== Prolyl endopeptidase (Dmel\CG5355) in Drosophila melanogaster ==

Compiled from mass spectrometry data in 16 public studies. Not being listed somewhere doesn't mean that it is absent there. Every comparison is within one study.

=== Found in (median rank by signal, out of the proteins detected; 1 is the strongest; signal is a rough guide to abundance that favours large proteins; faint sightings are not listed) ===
testis | #160 of 5700 (1 study)
S2R+ cells | #150 of 4200 (1 study)
embryo | #140 of 1600 (1 study)
head | #330 of 5300 (3 studies, 230 to 490)
larva | #410 of 5100 (2 studies, 320 to 500)
S2 cells (Drosophila melanogaster with Cricket paralysis virus) | #210 of 1400 (1 study)
midgut | #220 of 1400 (3 studies, 200 to 370)
prepupa | #530 of 6900 (1 study)
S2 cells | #240 of 1400 (1 study)
whole body | #540 of 4300 (2 studies, 270 to 810)
flight muscle | #480 of 2200 (1 study)
trachea | #410 of 700 (1 study)

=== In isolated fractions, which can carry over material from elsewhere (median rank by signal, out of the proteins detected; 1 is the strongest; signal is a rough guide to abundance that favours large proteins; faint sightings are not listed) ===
brain, mitochondria | #180 of 2000 (1 study)
L2-4 cells, cytoplasm | #240 of 3300 (1 study)
L2-4 cells, membranes | #380 of 3900 (1 study)
L2-4 cells, soluble nuclear extract | #490 of 3800 (1 study)
L2-4 cells, chromatin | #540 of 3400 (1 study)